Protein SCAI (SCAI) in Homo sapiens

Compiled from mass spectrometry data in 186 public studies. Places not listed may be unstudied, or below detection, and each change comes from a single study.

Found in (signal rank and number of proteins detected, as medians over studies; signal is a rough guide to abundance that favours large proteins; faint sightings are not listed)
  premotor cortex — #590 of 3700 (1 study)
  high-grade glioma — #720 of 4600 (1 study)
  prefrontal cortex — #830 of 5000 (2 studies, 560 to 1100)
  CA1 region of hippocampus — #870 of 5300 (1 study)
  temporal cortex — #890 of 4800 (2 studies, 740 to 1000)
  entorhinal cortex — #960 of 4800 (1 study)
  white matter — #1000 of 4700 (2 studies, 880 to 1200)
  cerebral cortex — #1200 of 5500 (5 studies, 470 to 1600)
  SEM cells — #1500 of 8100 (1 study)
  perirhinal cortex — #1200 of 4900 (1 study)
  frontal cortex — #1000 of 3500 (6 studies, 980 to 1700)
  iPSC-derived cortical neurons — #1400 of 5500 (2 studies, 880 to 2000)
  occipital cortex — #1300 of 3800 (1 study)
  brain — #1600 of 4700 (5 studies, 480 to 2000)
  hippocampus — #1500 of 4200 (3 studies, 340 to 2500)
  sensorimotor cortex — #1400 of 3200 (1 study)
  middle temporal gyrus — #1400 of 3200 (1 study)
  parietal cortex — #1500 of 3700 (1 study)
  temporal lobe — #1500 of 3800 (1 study)
  D283 Med cells — #2600 of 9600 (1 study)
  cerebellum — #1600 of 3700 (5 studies, 1300 to 2100)
  dorsolateral prefrontal cortex — #1400 of 2800 (1 study)
  dentate gyrus — #2000 of 4900 (1 study)
  iPSC-derived retinal pigment epithelium — #2700 of 7600 (1 study)
  substantia nigra — #2200 of 5000 (2 studies, 2000 to 2500)
  cardiac organoids — #2600 of 6600 (1 study)
  iPSC-derived neuronal cells — #3000 of 7600 (1 study)
  medulloblastoma tumor — #3200 of 8300 (1 study)
  Merkel cell carcinoma xenograft tumor (Homo sapiens with Mus musculus) — #3900 of 11000 (1 study)
  MRC-5 cells — #3000 of 5900 (1 study)
  MRC-5 cells (Homo sapiens with Simian adenovirus Y25 with Severe acute respiratory syndrome coronavirus 2) — #3000 of 5900 (1 study)
  MCF7 and T47D cells — #3500 of 7400 (1 study)
  olfactory bulb — #2300 of 3300 (1 study)
  SH-SY5Y cells — #3800 of 9000 (4 studies, 2700 to 4500)
  iPSC-derived neurons — #3500 of 7500 (4 studies, 3000 to 4100)
  T-ALL cells — #3600 of 7500 (1 study)
  NALM-6 cells — #3800 of 8100 (1 study)
  MAST109 cells — #3900 of 8700 (1 study)
  cerebral organoids — #3500 of 6800 (5 studies, 2900 to 5100)
  OVCAR-8 cells — #3400 of 6300 (2 studies, 2900 to 3800)
  induced neurons — #3700 of 7600 (3 studies, 3300 to 4400)
  skin tumor — #3400 of 6500 (1 study)
  OECM-1 cells — #3500 of 6700 (1 study)
  retinal pigment epithelium — #3700 of 7100 (1 study)
  VCaP cells — #3700 of 7100 (1 study)
  T2 cells — #3000 of 4700 (1 study)
  1BR3-hTERT cells — #3800 of 7400 (1 study)
  medulloblastoma — #3900 of 7700 (2 studies, 3100 to 4600)
  KCNR cells — #4100 of 8700 (1 study)
  A673 cells — #3500 of 6300 (1 study)
  neurons — #3400 of 5800 (1 study)
  iPSC-derived neural cells — #4000 of 8300 (1 study)
  Flp-In T-REx 293 cells — #4000 of 8300 (1 study)
  HEK293T cells (Homo sapiens with Severe acute respiratory syndrome coronavirus 2) — #3300 of 5200 (1 study)
  Mast97 cells — #4200 of 8700 (1 study)
  iPSC-derived dopaminergic neurons — #4300 of 8800 (1 study)
  CD4+ T cells — #4000 of 7700 (1 study)
  NCI-H660 cells — #4500 of 9500 (1 study)
  ARPE-19 cells — #4200 of 8300 (1 study)
  induced pluripotent stem cells — #4100 of 7900 (8 studies, middle half 3800 to 4900)
  cervical squamous cell carcinoma cells — #3700 of 6300 (1 study)
  iPSC-derived midbrain dopaminergic neurons — #3900 of 6800 (2 studies, 3800 to 4000)
  TIG-3 cells — #3800 of 6700 (1 study)
  telencephalic organoids — #3700 of 5900 (1 study)
  Jurkat cells — #4100 of 7200 (8 studies, middle half 3100 to 5000)
  GP2d cells — #3800 of 6200 (1 study)
  A549 cells — #4300 of 7900 (3 studies, 3700 to 5300)
  HFFF-TERT fibroblasts (Homo sapiens with human cytomegalovirus) — #3700 of 5800 (1 study)
  iPSC-derived cardiomyocytes — #5100 of 11000 (1 study)
  MOLT-4 cells — #3900 of 6100 (1 study)
  MCF7 cells — #4200 of 7100 (4 studies, 3000 to 5100)
  double-positive cells — #3800 of 5800 (1 study)
  embryonic stem cells — #4800 of 9000 (3 studies, 1900 to 6200)
  colorectal cancer organoids — #4000 of 6200 (1 study)
  DAOY cells — #4300 of 7000 (1 study)
  mobilized peripheral blood CD34+ cells — #4700 of 8300 (1 study)
  LM2 cells — #4400 of 7100 (1 study)
  K562 cells — #4700 of 8200 (3 studies, 3000 to 5300)
  U2OS cells — #4700 of 8000 (1 study)
  LNCaP AI cells — #4300 of 6700 (1 study)
  HEK293T cells — #4500 of 7300 (5 studies, 2500 to 5000)
  HCT116 cells — #4900 of 8500 (4 studies, 3600 to 6000)
  SaOS-2 cells — #4500 of 7000 (1 study)
  BT-549 cells — #4600 of 7500 (1 study)
  LNCaP cells — #4700 of 7600 (2 studies, 4300 to 5100)
  Calu-3 cells (Homo sapiens with Severe acute respiratory syndrome coronavirus 2) — #4600 of 7400 (1 study)
  midbrain organoids — #4300 of 6300 (1 study)
  MEL202 R625G-DEG cells — #4900 of 7900 (1 study)
  adrenal gland — #4400 of 6300 (1 study)
  kidney tubular epithelial cells — #5300 of 9200 (1 study)
  iPSC-derived cardiac cells — #4600 of 6800 (1 study)
  MDA-MB-468 cells — #5800 of 11000 (1 study)
  MIA PaCa-2 cells — #4700 of 7000 (1 study)
  H441 cells — #5000 of 7600 (1 study)
  pancreatic islets — #4800 of 6900 (1 study)
  LS180 cells — #6000 of 11000 (1 study)
  HEK293 cells — #5400 of 8700 (5 studies, 2000 to 6400)
  KBM-7 cells — #5100 of 7500 (1 study)
  22Rv1 cells — #5100 of 7300 (1 study)
  SNU-C5 cells — #5400 of 8000 (1 study)
  HAP1 cells — #5200 of 7600 (3 studies, 4600 to 6400)
  SNU-C5 cells (Homo sapiens with Escherichia coli) — #5700 of 9100 (1 study)
  A549 cells (Homo sapiens with Influenza A virus) — #5600 of 8800 (2 studies, 5500 to 5800)
  leukemic stem/progenitor cells — #5400 of 7800 (1 study)
  BT-20 cells — #5500 of 8100 (1 study)
  glioma stem cells — #5700 of 8500 (2 studies, 4600 to 6800)
  MDA-MB-231 cells — #6000 of 9400 (1 study)
  HepG2 cells — #5600 of 8200 (1 study)
  PC-3 cells — #5900 of 9000 (1 study)
  MM.1S cells — #5700 of 8300 (1 study)
  PSN1 cells — #6000 of 8900 (1 study)
  HT-1080 cells — #6000 of 8900 (1 study)
  embryoid bodies — #6000 of 9000 (1 study)
  OVCAR-3 cells — #6000 of 8700 (2 studies, 5000 to 6900)
  Huh7 cells — #6700 of 11000 (1 study)
  prostate cancer cells — #6400 of 9600 (1 study)
  1321N1 cells — #7200 of 11000 (1 study)

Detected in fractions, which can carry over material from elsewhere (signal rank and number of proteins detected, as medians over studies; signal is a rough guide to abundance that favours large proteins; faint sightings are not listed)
  angular gyrus, sarkosyl-insoluble fraction — #550 of 7500 (1 study)
  angular gyrus, Sarkosyl-soluble fraction — #460 of 4000 (1 study)
  cerebral cortex, synaptoneurosomes — #860 of 5400 (1 study)
  cerebral cortex, microvessels — #1500 of 6100 (1 study)

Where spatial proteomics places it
  nucleus — HEK293 cells, CFBE41o- cells
  nucleus, including speckles — HCC827 cells, NCI-H322 cells

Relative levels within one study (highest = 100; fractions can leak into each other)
  thyroid cancer cells 100, pleura cancer cell lines 60, central nervous system cancer cell lines 48, esophagus cancer cell lines 46, down to kidney cancer cell lines 29
  HCC1419 cells 100, T47D cells 94, SUM149PT cells 80, MCF7 cells 75, down to HCC38 cells 57
  HCC1599 cells 100, MDA-MB-453 cells 86, HCC2157 cells 81, SUM185PE cells 69, down to HCC1937 cells 41
  COG-LL-317 cells 100, CCRF-CEM cells 82, RPMI-8402 cells 82, MOLT-3 cells 76, down to TANOUE cells 33

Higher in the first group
  day 70 vs day 0 of differentiation — human cerebral organoids derived from stem cells — 1.7× (n=4)
  day 120 vs day 0 of differentiation — human cerebral organoids derived from stem cells — 1.7× (n=4)
  cortical organoids (IDMA medium) vs undifferentiated iPSCs — 10-week cortical organoids differentiated from human induced pluripotent stem cells vs human induced pluripotent stem cells (UCLiOO017-A-1 line) — 12× (n=3)
  cortical organoids (BrainPhys medium) vs undifferentiated iPSCs — 10-week cortical organoids differentiated from human induced pluripotent stem cells vs human induced pluripotent stem cells (UCLiOO017-A-1 line) — 13× (n=3)
  14 days of differentiation (PBS) vs undifferentiated — human neural stem cells differentiated in culture for 14 days vs human neural stem cells in culture — 2.5× (n=3)
  indisulam (24 h) vs DMSO — human HCT116 cells — 1.8× (n=6)
  non-peripartum cardiomyopathy vs healthy donors — left ventricular myocardium of adult women — 1.5× (n=4)
  serum starvation (0.01% FBS, 1 day) vs complete medium — proliferative early-passage human IMR90 lung fibroblasts — 1.6× (n=3)
  Ngn2-induced neurons (18 days) vs hiPSCs — human hiPSC-derived Ngn2-induced neurons vs human hiPSCs — 3.6× (n=2)
  day 14 of neuronal induction vs undifferentiated iPSCs — human iPSC-derived cells carrying doxycycline-inducible NGN2, cultured feeder-free — 1.8× (n=3)
  iPSC 201B7 vs parental dermal fibroblasts — human induced pluripotent stem cells 201B7 vs human dermal fibroblasts HDF1388 in culture — 2× (n=3)
  day 60 vs day 5 of maturation, wild type — human iPSC-derived cardiomyocytes — 2.8× (n=3)
  day 14 of neuronal differentiation vs undifferentiated iPSCs — human KOLF2.1J iPSCs differentiated into neurons in culture — 2× (n=5)
  day 21 of neuronal differentiation vs undifferentiated iPSCs — human KOLF2.1J iPSCs differentiated into neurons in culture — 2.3× (n=5)
  day 28 of neuronal differentiation vs undifferentiated iPSCs — human KOLF2.1J iPSCs differentiated into neurons in culture — 2.5× (n=5)
  day 15 of differentiation vs day 0, wild type — human LUHMES cells differentiated towards neurons in culture — 9.8× (n=3)
  large cell neuroendocrine carcinoma vs adenocarcinoma — early-stage non-small cell lung cancer tumours — 1.4× (n=10)
  cisplatin-resistant vs cisplatin-sensitive — human MDA-MB-231 triple-negative breast cancer cells — 2.2× (n=3)
  day 8 vs day 0 of neuronal induction, 2D culture — human ReNcell neural stem cells differentiated into neurons — 1.4× (n=2)
  day 8 vs day 0 of neuronal induction, 3D culture — human ReNcell neural stem cells differentiated into neurons — 1.4× (n=2)
  day 18 vs day 0 of neuronal induction, 3D culture — human ReNcell neural stem cells differentiated into neurons — 1.5× (n=2)

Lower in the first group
  c9+FTLD-TDP vs healthy control — brain tissue from human donors — 1.7× (n=10)
  triple-negative breast tumor vs matched adjacent non-tumor tissue — surgically resected breast tissue from patients with triple-negative breast cancer — 1.8× (n=9)
  development group (neonates and infants) vs children and adults — brain microvessels isolated from post-mortem human cortex — 2× (n=10)
  doxycycline-induced EWSR1-FLI1 knockdown vs untreated — human CHLA-10 Ewing sarcoma cells with doxycycline-inducible EWSR1-FLI1 shRNA — 1.8× (n=3)
  doxycycline-induced EWSR1-FLI1 knockdown vs untreated — human EW-22 Ewing sarcoma cells with doxycycline-inducible EWSR1-FLI1 shRNA — 1.8× (n=3)
  cerebral amyloid angiopathy vs non-demented controls (Braak 0-3) — frontal cortex tissue homogenates from human donors — 2.6× (n=5)
  iPSC-derived endothelial cells (day 21) vs undifferentiated iPSCs — human iPSC-derived endothelial cells vs human induced pluripotent stem cells — 5.4× (n=3)
  day 4 of differentiation vs day 0 iPSCs — human Ff-I01 iPSCs differentiated into hepatocyte-like cells in 2D culture — 1.4× (n=2)
  day 13 of differentiation vs day 0 iPSCs — human Ff-I01 iPSCs differentiated into hepatocyte-like cells in 2D culture — 1.4× (n=3)
  day 17 of differentiation vs day 0 iPSCs — human Ff-I01 iPSCs differentiated into hepatocyte-like cells in 2D culture — 1.8× (n=2)
  day 21 of differentiation vs day 0 iPSCs — human Ff-I01 iPSCs differentiated into hepatocyte-like cells in 2D culture — 2.2× (n=3)
  10 nM R1881 vs ethanol vehicle — human LNCaP cells grown in charcoal-stripped serum medium — 1.7× (n=3)
  day 59 duct-like organoids vs day 13 pancreatic progenitors — pancreatic cells differentiated in vitro from human embryonic stem cell line HUES8 — 1.5× (n=3)
  STAU1 knockdown vs control — human RD embryonal rhabdomyosarcoma cells — 1.9× (n=3)
  10 µM TBBPA vs DMSO (8 days) — in vitro differentiated human SGBS adipocytes — 2.3× (n=4)
  10 µM TCBPA vs DMSO (8 days) — in vitro differentiated human SGBS adipocytes — 1.6× (n=4)
  reconditioning with whole blood vs decellularized — tissue-engineered human veins — 1.4× (n=15)

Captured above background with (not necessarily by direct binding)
  PLK1-3HA pull-down vs control pull-down — anti-HA pull-downs from human cultured cells arrested in mitosis with nocodazole and treated with BI-2536 — 7.3× (n=6)
  EZH2 ProtA-TurboID vs IgG control, after DMSO — human NCI-H69 small cell lung cancer cells — 2.4× (n=3)

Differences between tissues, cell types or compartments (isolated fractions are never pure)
  density fraction 4 (endo-lysosomal-enriched EVs) vs fraction 1 (plasma membrane-enriched EVs) — extracellular vesicles isolated by density gradient from postmortem brain tissue of individuals with Alzheimer's disease — 3.1× higher (n=8)
  density fraction 8 vs fraction 1 — extracellular vesicles isolated by density gradient from postmortem brain tissue of individuals with Alzheimer's disease — 4× higher (n=5)
  nucleus vs cytosol, resting cells — Homo sapiens CD4+ T cells — 3.2× higher (n=3)
  nucleus vs whole cell input — human neural stem cells — 1.7× higher (n=4)
  nucleus vs cytosol — human neural stem cells — 1.9× higher (n=4)
  white matter vs cortex in control brain — laser-microdissected formalin-fixed post-mortem human brain tissue — 2.3× lower (n=3)

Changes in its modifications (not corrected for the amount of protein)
  Y82 phosphotyrosine (Q8N9R8): BTK L528W vs wild-type BTK, both DMSO-treated — human TMD8 lymphoma cells expressing BTK — 2.6× lower (n=2)
  Y82 phosphotyrosine (Q8N9R8): pirtobrutinib vs DMSO in wild-type BTK cells — human TMD8 lymphoma cells expressing BTK — 2.3× lower (n=2)
  Y82 phosphotyrosine (Q8N9R8): pirtobrutinib vs DMSO in BTK L528W cells — human TMD8 lymphoma cells expressing BTK — 2.7× lower (n=3)